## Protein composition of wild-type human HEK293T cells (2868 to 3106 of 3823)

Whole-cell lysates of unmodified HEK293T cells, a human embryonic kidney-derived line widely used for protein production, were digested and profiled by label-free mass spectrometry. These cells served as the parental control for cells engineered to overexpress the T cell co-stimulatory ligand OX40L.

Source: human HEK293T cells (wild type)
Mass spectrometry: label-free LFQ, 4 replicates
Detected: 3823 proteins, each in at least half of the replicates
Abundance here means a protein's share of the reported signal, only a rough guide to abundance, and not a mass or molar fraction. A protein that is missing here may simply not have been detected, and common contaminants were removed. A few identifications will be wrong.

2868. Dual E2 ubiquitin-conjugating enzyme/E3 ubiquitin-protein ligase BIRC6 (BIRC6) | 15 ppm
2869. Eukaryotic translation initiation factor 4E-binding protein 2 (EIF4EBP2) | 15 ppm
2870. Matrix-remodeling-associated protein 7 (MXRA7) | 15 ppm
2871. Nucleolar protein 16 (NOP16) | 15 ppm
2872. Rab GTPase-activating protein 1-like (RABGAP1L) | 15 ppm
2873. Kinesin light chain 4 (KLC4) | 15 ppm
2874. Surfeit locus protein 4 (SURF4) | 15 ppm
2875. Serine/threonine-protein phosphatase 1 regulatory subunit 10 (PPP1R10) | 15 ppm
2876. Gamma-soluble NSF attachment protein (NAPG) | 15 ppm
2877. Heme A synthase COX15 (COX15) | 15 ppm, seen in 3 of 4
2878. Alpha-globin transcription factor CP2 (TFCP2) | 15 ppm, seen in 3 of 4
2879. Oxidized purine nucleoside triphosphate hydrolase (NUDT1) | 15 ppm, seen in 3 of 4
2880. Cadherin-2 (CDH2) | 15 ppm
2881. GTP:AMP phosphotransferase AK3, mitochondrial (AK3) | 15 ppm
2882. SUN domain-containing protein 2 (SUN2) | 15 ppm
2883. Centromere protein F (CENPF) | 15 ppm
2884. MAP7 domain-containing protein 1 (MAP7D1) | 15 ppm
2885. Serine/threonine-protein phosphatase 6 regulatory ankyrin repeat subunit A (ANKRD28) | 15 ppm
2886. Phosphatidate cytidylyltransferase 2 (CDS2) | 15 ppm
2887. Large ribosomal subunit protein mL41 (MRPL41) | 15 ppm, seen in 3 of 4
2888. MAP kinase-activated protein kinase 2 (MAPKAPK2) | 15 ppm
2889. Pirin (PIR) | 15 ppm
2890. Large ribosomal subunit protein mL66 (MRPS18A) | 15 ppm
2891. Protein Mis18-alpha (MIS18A) | 15 ppm, seen in 3 of 4
2892. Nucleus accumbens-associated protein 1 (NACC1) | 15 ppm
2893. Protein Hikeshi (HIKESHI) | 15 ppm
2894. Cleavage and polyadenylation specificity factor subunit 4 (CPSF4) | 15 ppm
2895. Kinetochore protein NDC80 homolog (NDC80) | 15 ppm
2896. Tether containing UBX domain for GLUT4 (ASPSCR1) | 15 ppm
2897. Aldehyde dehydrogenase family 16 member A1 (ALDH16A1) | 15 ppm
2898. Phosphatidylinositol-3-phosphate phosphatase MTMR1 (MTMR1) | 15 ppm
2899. Cytoskeleton-associated protein 2 (CKAP2) | 15 ppm
2900. Striatin-4 (STRN4) | 15 ppm
2901. Protein CUSTOS (CUSTOS) | 15 ppm
2902. Nucleotide triphosphate diphosphatase NUDT15 (NUDT15) | 15 ppm
2903. Large ribosomal subunit protein uL24m (MRPL24) | 15 ppm
2904. Nuclear cap-binding protein subunit 3 (NCBP3) | 15 ppm
2905. Double-stranded RNA-binding protein Staufen homolog 2 (STAU2) | 15 ppm
2906. BCL-6 corepressor (BCOR) | 15 ppm
2907. Protein Spindly (SPDL1) | 15 ppm
2908. Deubiquitinase OTUD6B (OTUD6B) | 15 ppm
2909. Microtubule-associated protein tau (MAPT) | 15 ppm
2910. Transcription intermediary factor 1-alpha (TRIM24) | 14 ppm
2911. Tetratricopeptide repeat protein 9C (TTC9C) | 14 ppm
2912. Protein archease (ZBTB8OS) | 14 ppm, seen in 3 of 4
2913. Target of Myb1 membrane trafficking protein (TOM1) | 14 ppm, seen in 3 of 4
2914. Mediator of RNA polymerase II transcription subunit 4 (MED4) | 14 ppm
2915. Bifunctional 3'-phosphoadenosine 5'-phosphosulfate synthase 2 (PAPSS2) | 14 ppm
2916. Cdc42-interacting protein 4 (TRIP10) | 14 ppm
2917. Golgi to ER traffic protein 4 homolog (GET4) | 14 ppm
2918. SCY1-like protein 2 (SCYL2) | 14 ppm
2919. ELKS/Rab6-interacting/CAST family member 1 (ERC1) | 14 ppm
2920. RNA polymerase-associated protein LEO1 (LEO1) | 14 ppm
2921. Dual specificity mitogen-activated protein kinase kinase 4 (MAP2K4) | 14 ppm, seen in 3 of 4
2922. Dolichol-phosphate mannosyltransferase subunit 3 (DPM3) | 14 ppm, seen in 3 of 4
2923. Ribose-5-phosphate isomerase (RPIA) | 14 ppm
2924. V-type proton ATPase subunit S1 (ATP6AP1) | 14 ppm
2925. SWI/SNF-related matrix-associated actin-dependent regulator of chromatin subfamily D member 1 (SMARCD1) | 14 ppm
2926. Probable ATP-dependent RNA helicase DDX52 (DDX52) | 14 ppm
2927. Protein disulfide-isomerase A5 (PDIA5) | 14 ppm
2928. Large ribosomal subunit protein uL29m (MRPL47) | 14 ppm
2929. Vacuolar protein sorting-associated protein 33A (VPS33A) | 14 ppm
2930. Amyloid-beta precursor protein (APP) | 14 ppm
2931. CD2-associated protein (CD2AP) | 14 ppm
2932. Chromobox protein homolog 2 (CBX2) | 14 ppm
2933. Transcription termination factor 2 (TTF2) | 14 ppm
2934. NADH dehydrogenase [ubiquinone] 1 alpha subcomplex subunit 7 (NDUFA7) | 14 ppm
2935. Dimethyladenosine transferase (DIMT1) | 14 ppm, seen in 2 of 4
2936. Protein PRRC2B (PRRC2B) | 14 ppm
2937. 5'-AMP-activated protein kinase catalytic subunit alpha-1 (PRKAA1) | 14 ppm
2938. Golgi integral membrane protein 4 (GOLIM4) | 14 ppm
2939. Protein HEXIM1 (HEXIM1) | 14 ppm
2940. Endoribonuclease Dicer (DICER1) | 14 ppm
2941. RAC-alpha serine/threonine-protein kinase (AKT1) | 14 ppm
2942. Protein bicaudal D homolog 2 (BICD2) | 14 ppm
2943. GPI-anchor transamidase component PIGT (PIGT) | 14 ppm
2944. Geranylgeranyl transferase type-2 subunit alpha (RABGGTA) | 14 ppm
2945. Atypical kinase COQ8A, mitochondrial (COQ8A) | 14 ppm, seen in 3 of 4
2946. E3 ubiquitin-protein ligase RNF138 (RNF138) | 14 ppm
2947. Chaperone Ric-8A (RIC8A) | 14 ppm, seen in 3 of 4
2948. Serine/threonine-protein kinase MRCK beta (CDC42BPB) | 14 ppm
2949. Serine/threonine-protein kinase N1 (PKN1) | 14 ppm
2950. Rac GTPase-activating protein 1 (RACGAP1) | 14 ppm
2951. Integrator complex subunit 13 (INTS13) | 14 ppm
2952. Ras GTPase-activating-like protein IQGAP2 (IQGAP2) | 14 ppm
2953. Immunoglobulin-binding protein 1 (IGBP1) | 14 ppm
2954. Osteoclast-stimulating factor 1 (OSTF1) | 14 ppm
2955. Protein virilizer homolog (VIRMA) | 14 ppm
2956. Sphingosine-1-phosphate lyase 1 (SGPL1) | 14 ppm, seen in 3 of 4
2957. 1-phosphatidylinositol 4,5-bisphosphate phosphodiesterase beta-3 (PLCB3) | 14 ppm
2958. Spindlin-1 (SPIN1) | 14 ppm
2959. DDB1- and CUL4-associated factor 13 (DCAF13) | 14 ppm
2960. Arf-GAP with GTPase, ANK repeat and PH domain-containing protein 3 (AGAP3) | 14 ppm
2961. BAR/IMD domain-containing adapter protein 2-like 1 (BAIAP2L1) | 14 ppm
2962. Phosphatidylinositol 4-kinase beta (PI4KB) | 14 ppm
2963. Cytosolic purine 5'-nucleotidase (NT5C2) | 13 ppm
2964. Dual specificity mitogen-activated protein kinase kinase 3 (MAP2K3) | 13 ppm, seen in 3 of 4
2965. Ubiquitin-protein ligase E3C (UBE3C) | 13 ppm
2966. Soluble lamin-associated protein of 75 kDa (FAM169A) | 13 ppm
2967. WD repeat-containing protein 74 (WDR74) | 13 ppm
2968. Large ribosomal subunit protein bL9m (MRPL9) | 13 ppm
2969. Ribosome biogenesis protein NSA2 homolog (NSA2) | 13 ppm, seen in 3 of 4
2970. Nucleolar MIF4G domain-containing protein 1 (NOM1) | 13 ppm
2971. Golgin subfamily A member 2 (GOLGA2) | 13 ppm
2972. Serine/threonine-protein kinase MRCK alpha (CDC42BPA) | 13 ppm, seen in 3 of 4
2973. Phosphatase and actin regulator 4 (PHACTR4) | 13 ppm
2974. Rab11 family-interacting protein 1 (RAB11FIP1) | 13 ppm
2975. Serine incorporator 1 (SERINC1) | 13 ppm
2976. Rab GTPase-binding effector protein 1 (RABEP1) | 13 ppm
2977. Histone acetyltransferase KAT7 (KAT7) | 13 ppm
2978. WD repeat-containing protein 55 (WDR55) | 13 ppm
2979. Beta-1,4-glucuronyltransferase 1 (B4GAT1) | 13 ppm, seen in 2 of 4
2980. Rab-like protein 6 (RABL6) | 13 ppm
2981. Intron Large complex component GCFC2 (GCFC2) | 13 ppm, seen in 2 of 4
2982. Zinc finger CCHC domain-containing protein 8 (ZCCHC8) | 13 ppm
2983. G patch domain-containing protein 8 (GPATCH8) | 13 ppm
2984. Retinoblastoma-associated protein (RB1) | 13 ppm
2985. Acyl-CoA dehydrogenase family member 11 (ACAD11) | 13 ppm
2986. E3 ubiquitin-protein ligase MYCBP2 (MYCBP2) | 13 ppm
2987. Erlin-1 (ERLIN1) | 13 ppm
2988. Mediator of RNA polymerase II transcription subunit 15 (MED15) | 13 ppm
2989. Steroid receptor RNA activator 1 (SRA1) | 13 ppm
2990. CCR4-NOT transcription complex subunit 11 (CNOT11) | 13 ppm, seen in 3 of 4
2991. Cullin-associated NEDD8-dissociated protein 2 (CAND2) | 13 ppm
2992. Charged multivesicular body protein 2a (CHMP2A) | 13 ppm
2993. GRIP1-associated protein 1 (GRIPAP1) | 13 ppm
2994. Leucine carboxyl methyltransferase 1 (LCMT1) | 13 ppm
2995. Sentrin-specific protease 3 (SENP3) | 13 ppm
2996. Ubiquitin-conjugating enzyme E2 Q1 (UBE2Q1) | 13 ppm
2997. A-kinase anchor protein 8 (AKAP8) | 13 ppm
2998. Pyruvate carboxylase, mitochondrial (PC) | 13 ppm
2999. Proteasome activator complex subunit 4 (PSME4) | 13 ppm
3000. Nibrin (NBN) | 13 ppm
3001. Isoaspartyl peptidase/L-asparaginase (ASRGL1) | 13 ppm
3002. Large ribosomal subunit protein mL64 (GADD45GIP1) | 13 ppm, seen in 3 of 4
3003. Influenza virus NS1A-binding protein (IVNS1ABP) | 13 ppm
3004. CAP-Gly domain-containing linker protein 1 (CLIP1) | 13 ppm
3005. Serine/threonine-protein phosphatase 4 regulatory subunit 2 (PPP4R2) | 13 ppm
3006. Exocyst complex component 5 (EXOC5) | 13 ppm
3007. DNA dC->dU-editing enzyme APOBEC-3C (APOBEC3C) | 13 ppm
3008. Coiled-coil domain-containing protein 86 (CCDC86) | 13 ppm
3009. Atlastin-3 (ATL3) | 13 ppm
3010. DNA-directed RNA polymerase I subunit RPA49 (POLR1E) | 13 ppm
3011. Ribonuclease T2 (RNASET2) | 13 ppm
3012. Small ribosomal subunit protein uS5m (MRPS5) | 13 ppm
3013. AP-1 complex subunit sigma-1A (AP1S1) | 13 ppm, seen in 3 of 4
3014. Transcription initiation factor TFIID subunit 9B (TAF9B/TAF9) | 13 ppm, seen in 3 of 4
3015. Small ribosomal subunit protein bS16m (MRPS16) | 13 ppm, seen in 3 of 4
3016. Putative divalent cation/proton antiporter TMEM165 (TMEM165) | 13 ppm
3017. DNA-directed RNA polymerase III subunit RPC5 (POLR3E) | 13 ppm
3018. Chitinase domain-containing protein 1 (CHID1) | 13 ppm, seen in 2 of 4
3019. Phosphatidate cytidylyltransferase, mitochondrial (TAMM41) | 13 ppm, seen in 3 of 4
3020. Microtubule nucleation factor SSNA1 (SSNA1) | 12 ppm
3021. Na(+)/H(+) exchange regulatory cofactor NHE-RF2 (NHERF2) | 12 ppm
3022. Serine/threonine-protein kinase 24 (STK24) | 12 ppm
3023. Legumain (LGMN) | 12 ppm
3024. Coiled-coil domain-containing protein 22 (CCDC22) | 12 ppm
3025. DNA-directed RNA polymerases I, II, and III subunit RPABC5 (POLR2L) | 12 ppm, seen in 2 of 4
3026. Protein S100-A10 (S100A10) | 12 ppm, seen in 2 of 4
3027. A-kinase anchor protein 1, mitochondrial (AKAP1) | 12 ppm
3028. ADP-ribosylation factor-like protein 8A (ARL8A) | 12 ppm, seen in 3 of 4
3029. Pre-mRNA cleavage complex 2 protein Pcf11 (PCF11) | 12 ppm, seen in 3 of 4
3030. Peptide-N(4)-(N-acetyl-beta-glucosaminyl)asparagine amidase (NGLY1) | 12 ppm
3031. Huntingtin (HTT) | 12 ppm
3032. GA-binding protein alpha chain (GABPA) | 12 ppm
3033. Protein transport protein Sec24D (SEC24D) | 12 ppm, seen in 3 of 4
3034. SH3 and PX domain-containing protein 2B (SH3PXD2B) | 12 ppm
3035. Oligoribonuclease, mitochondrial (REXO2) | 12 ppm, seen in 3 of 4
3036. m-AAA protease-interacting protein 1, mitochondrial (MAIP1) | 12 ppm
3037. Small ribosomal subunit protein bS1m (MRPS28) | 12 ppm, seen in 2 of 4
3038. ATP synthase F(0) complex subunit 8 (MT-ATP8) | 12 ppm, seen in 2 of 4
3039. UPF0449 protein C19orf25 (C19orf25) | 12 ppm
3040. Histone-lysine N-methyltransferase SETD7 (SETD7) | 12 ppm
3041. V-type proton ATPase subunit F (ATP6V1F) | 12 ppm
3042. Ceramide synthase 2 (CERS2) | 12 ppm
3043. BolA-like protein 1 (BOLA1) | 12 ppm, seen in 3 of 4
3044. Thiopurine S-methyltransferase (TPMT) | 12 ppm
3045. Golgin subfamily A member 4 (GOLGA4) | 12 ppm
3046. Neudesin (NENF) | 12 ppm, seen in 2 of 4
3047. ATP-dependent RNA helicase DDX51 (DDX51) | 12 ppm
3048. N(6)-adenosine-methyltransferase non-catalytic subunit METTL14 (METTL14) | 12 ppm, seen in 3 of 4
3049. CCR4-NOT transcription complex subunit 10 (CNOT10) | 12 ppm
3050. Sequestosome-1 (SQSTM1) | 12 ppm
3051. Telomere length regulation protein TEL2 homolog (TELO2) | 12 ppm
3052. Nucleoside diphosphate kinase, mitochondrial (NME4) | 12 ppm
3053. Segment polarity protein dishevelled homolog DVL-2 (DVL2) | 12 ppm
3054. Tumor protein D53 (TPD52L1) | 12 ppm, seen in 3 of 4
3055. Carnitine O-palmitoyltransferase 1, liver isoform (CPT1A) | 12 ppm
3056. Chromosome transmission fidelity protein 18 homolog (CHTF18) | 12 ppm
3057. Syntaxin-5 (STX5) | 12 ppm, seen in 2 of 4
3058. UBX domain-containing protein 4 (UBXN4) | 12 ppm
3059. Biorientation of chromosomes in cell division protein 1 (BOD1) | 12 ppm, seen in 3 of 4
3060. Condensin-2 complex subunit G2 (NCAPG2) | 12 ppm
3061. HCLS1-binding protein 3 (HS1BP3) | 12 ppm
3062. Histone RNA hairpin-binding protein (SLBP) | 12 ppm
3063. Tetratricopeptide repeat protein 5 (TTC5) | 12 ppm
3064. Delta-1-pyrroline-5-carboxylate dehydrogenase, mitochondrial (ALDH4A1) | 12 ppm
3065. WD repeat-containing protein 46 (WDR46) | 12 ppm
3066. Ribosome quality control complex subunit NEMF (NEMF) | 12 ppm
3067. Nectin-2 (NECTIN2) | 12 ppm, seen in 3 of 4
3068. Coiled-coil domain-containing protein 117 (CCDC117) | 12 ppm
3069. Glycerol kinase (GK/GK3) | 12 ppm
3070. Serine/threonine-protein phosphatase 6 regulatory subunit 1 (PPP6R1) | 12 ppm
3071. Regulator of microtubule dynamics protein 1 (RMDN1) | 12 ppm
3072. Protein phosphatase 1B (PPM1B) | 12 ppm
3073. Squalene synthase (FDFT1) | 12 ppm, seen in 3 of 4
3074. Protein phosphatase 1A (PPM1A) | 12 ppm
3075. Probable ATP-dependent RNA helicase DHX40 (DHX40) | 12 ppm
3076. Polyhomeotic-like protein 2 (PHC2) | 12 ppm, seen in 3 of 4
3077. Propionyl-CoA carboxylase beta chain, mitochondrial (PCCB) | 12 ppm, seen in 3 of 4
3078. 5'-AMP-activated protein kinase subunit beta-1 (PRKAB1) | 12 ppm
3079. ADP-ribose pyrophosphatase, mitochondrial (NUDT9) | 12 ppm
3080. Solute carrier family 35 member F6 (SLC35F6) | 12 ppm
3081. Uncharacterized protein KIAA1143 (KIAA1143) | 11 ppm, seen in 3 of 4
3082. Nucleolar GTP-binding protein 2 (GNL2) | 11 ppm, seen in 3 of 4
3083. E3 ubiquitin-protein ligase RNF213 (RNF213) | 11 ppm, seen in 2 of 4
3084. Vacuolar protein sorting-associated protein 16 homolog (VPS16) | 11 ppm, seen in 3 of 4
3085. Target of EGR1 protein 1 (TOE1) | 11 ppm
3086. Ribosome-recycling factor, mitochondrial (MRRF) | 11 ppm
3087. Caspase-2 (CASP2) | 11 ppm
3088. Stromal interaction molecule 1 (STIM1) | 11 ppm
3089. Golgin subfamily A member 3 (GOLGA3) | 11 ppm
3090. E3 ubiquitin-protein ligase RAD18 (RAD18) | 11 ppm
3091. ER membrane protein complex subunit 4 (EMC4) | 11 ppm, seen in 3 of 4
3092. Golgin subfamily A member 5 (GOLGA5) | 11 ppm, seen in 3 of 4
3093. Beta-adducin (ADD2) | 11 ppm
3094. Nischarin (NISCH) | 11 ppm, seen in 3 of 4
3095. Neuroguidin (NGDN) | 11 ppm
3096. NADH dehydrogenase [ubiquinone] 1 beta subcomplex subunit 8, mitochondrial (NDUFB8) | 11 ppm, seen in 3 of 4
3097. Forkhead box protein K2 (FOXK2) | 11 ppm
3098. Protein MEMO1 (MEMO1) | 11 ppm
3099. G protein-regulated inducer of neurite outgrowth 1 (GPRIN1) | 11 ppm
3100. Podocalyxin (PODXL) | 11 ppm
3101. Intermembrane lipid transfer protein VPS13C (VPS13C) | 11 ppm
3102. Glutamyl-tRNA(Gln) amidotransferase subunit C, mitochondrial (GATC) | 11 ppm
3103. Ras-related protein Rap-2c (RAP2C) | 11 ppm
3104. Protein C10 (C12orf57) | 11 ppm
3105. CDKN2A-interacting protein (CDKN2AIP) | 11 ppm
3106. Centriole and centriolar satellite protein OFD1 (OFD1) | 11 ppm, seen in 2 of 4